== Zea mays H/ACA ribonucleoprotein complex subunit 4 (LOC100502498) ==

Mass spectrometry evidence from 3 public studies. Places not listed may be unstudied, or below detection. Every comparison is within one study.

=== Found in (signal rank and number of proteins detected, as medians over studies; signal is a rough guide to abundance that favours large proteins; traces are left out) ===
  root: #900 of 3100 (2 studies, 560 to 1200)

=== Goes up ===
  leaves of popcorn maize seedlings of the osmotic-tolerant inbred line 1824-2 | PEG osmotic stress vs control in tolerant line | 2.4-fold (n=3)
  leaves of popcorn maize seedlings of the osmotic-sensitive inbred line 1877-3 | PEG osmotic stress vs control in sensitive line | 4.4-fold (n=3)